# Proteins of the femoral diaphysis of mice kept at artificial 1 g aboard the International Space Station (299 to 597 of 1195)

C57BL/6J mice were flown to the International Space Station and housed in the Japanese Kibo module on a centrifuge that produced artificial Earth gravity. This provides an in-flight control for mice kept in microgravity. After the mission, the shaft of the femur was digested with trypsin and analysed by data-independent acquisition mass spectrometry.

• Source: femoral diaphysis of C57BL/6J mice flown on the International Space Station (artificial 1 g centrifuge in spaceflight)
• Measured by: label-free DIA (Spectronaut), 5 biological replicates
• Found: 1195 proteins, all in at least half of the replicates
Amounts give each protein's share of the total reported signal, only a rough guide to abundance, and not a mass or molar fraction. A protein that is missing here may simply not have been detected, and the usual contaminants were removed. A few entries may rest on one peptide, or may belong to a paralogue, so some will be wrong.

gene,amount (ppm)
Ahsa1,95
Cox5a,94
Rps12,94
Capza1,92
Timp1,92
Got2,92
Lgals3,92
Itih1,91
Hnrnpab,91
Csrp1,91
Prg2,90
Dstn,90
Akr1b1,89
Rbmx,87
Hnrnpf,86
Erp44,85
Pgam2,85
Gmfb,85
Vdac1,84
Pafah1b3,83
Lin7c,83
Snrpd3,83
Hnrnpl,83
Vcp,81
Pgd,81
Rps14,79
H1-0,78
Txndc17,78
S100a11,77
Hnrnpa1,77
Pabpc1,77
Scg3,77
Anxa7,76
Atox1,76
Wdr1,75
Serpina3n,75
Eif4a1,75
Igfbp3,74
Fga,73
Actr3,73
Retnla,73
Cfi,73
Rpl30,72
Pf4,72
Cycs,72
Capg,71
P03987,71
Atp5f1d,70
Pam,69
Ecrg4,68
Rpl12,68
Ewsr1,68
Tgm2,68
Cd109,67
Ddx5,66
Pdgfrl,65
Nucb2,65
Epx,65
Nono,65
Etfa,65
Ibsp,64
Cox5b,64
Rps20,64
Rps19,64
Rbbp7,64
Pdia6,64
Rplp2,63
Rab7a,63
Ccn4,63
Fgg,62
C8g,62
Capzb,62
Sumo2,62
Ddt,60
Rcn1,60
Phex,60
P4ha1,60
Phospho1,60
Glrx,60
Mbl1,60
Vcl,59
Prss35,59
Rhoa,59
Ncl,59
Rac1,59
Rap1b,59
Rps15a,59
Rps28,58
Lsm3,57
Akr1a1,57
Epdr1,57
Aco2,57
Capza2,57
Arpc1b,57
Fus,57
Eif2ak3,56
Mmp8,56
Lamp2,55
Acp1,55
Decr1,54
Ang,54
Ckap4,54
Fubp1,53
Prtn3,53
Serpina10,53
Hadhb,53
Aifm3,53
Erp29,53
Clta,52
Pvalb,52
Idh1,51
Cmpk1,51
Snu13,51
Ghrl,51
Gdi2,51
Fkbp7,51
Pgls,50
Cbr1,50
Epyc,50
Coro1b,50
Itm2b,49
Fkbp1a,49
Hamp2,49
Ppp1cc,49
Anxa11,49
Ywhag,49
Etfb,48
Fbn2,48
Arhgdib,48
Loxl3,48
Fgl2,48
Chrna3,47
Marcks,47
Actn1,46
Bmp3,45
Alyref,45
Myl12b,45
Cndp2,45
Atp5me,44
Eef2,44
Fbln7,44
Sycp3,44
Anxa4,44
Hsp90ab1,44
Txndc5,44
Hspa9,43
S100a13,43
Asrgl1,43
Hexb,42
Masp2,42
Hnrnpd,42
Chadl,42
Cox4i1,42
Khsrp,42
Msn,41
Rdx,41
Vcan,40
Gas1,40
Dctn2,40
Ugp2,40
Ltbp4,40
Gpc1,40
Cct3,39
Pon1,39
Gaa,39
Prdm16,39
H2-D1,39
Tubb4a,39
Ahsp,38
Dnajb9,38
Uqcrc2,38
Anxa3,38
Psma6,37
Des,37
Uqcrc1,37
Clic1,37
Glud1,37
Sfpq,37
Pla2g5,37
Igfbp1,37
Gsr,36
Nans,36
Grb2,36
Col9a1,36
Hdgf,36
Rad23b,36
Serbp1,36
Srsf2,35
Rps16,35
Psma2,35
Uqcrb,35
Coch,35
Rps2,35
Ppp1r7,34
Cst3,34
Rps11,34
Prdx3,34
Ighm,34
Impa1,34
Trim28,34
Dnajc3,34
Gal,34
Scp2,33
Snd1,33
Ddx3x,33
Mvp,33
Rps18,33
Il1rap,33
Cpz,33
Atp5pd,33
Lect2,33
Cd44,33
Comp,33
Cct2,32
Hsp90b1,32
Pdhb,32
Serpinb1a,32
Tgfbi,32
Pdgfa,31
Ndufv2,31
Psmb6,31
Lgals3bp,31
Pdha1,31
Synpo2,31
Cd248,31
Ctsl,31
Pcna,30
Ndufa4,30
Stmn1,30
Capns1,30
Actn4,30
Psmb1,30
Hbb-b2,29
Dbi,29
Cstb,29
Fkbp10,29
Efemp2,29
Psma1,28
Arpc4,28
Clec3a,28
Tcp1,28
Got1,28
Hnrnpu,28
Psmb4,27
Gpx4,27
Crip1,27
Igkc,27
Gdi1,27
Eif3i,27
Rps10,27
Matn3,27
Ifi30,27
Abracl,27
Rnh1,27
Spon1,27
Ruvbl1,26
Mcm7,26
Fbl,26
Aldh6a1,26
Lbp,26
Glod4,26
Sh3bgrl3,26
Tpt1,25
Rsu1,25
Set,25
Rps4x,25
Iqgap1,24
Actr2,24
Myl3,24
Lsp1,24
Ctse,24
Ralb,24
Ahcy,24
Lyz1,24
Naga,24
Psma5,24
Lta4h,24
Pdlim7,23
Fh,23
Pcolce2,23
Adamts2,23
Actl6a,23
Suclg1,23
Sfrp2,23
Acaa2,23
Cox6c,23
Rpl23,23
Snx3,23
Sdhb,23
Frzb,23
Rcc2,23
Rcc1,22
Arpc2,22
Syncrip,22
Manf,22
U2af2,22
Psme1,22
Crkl,22
Ube2n,22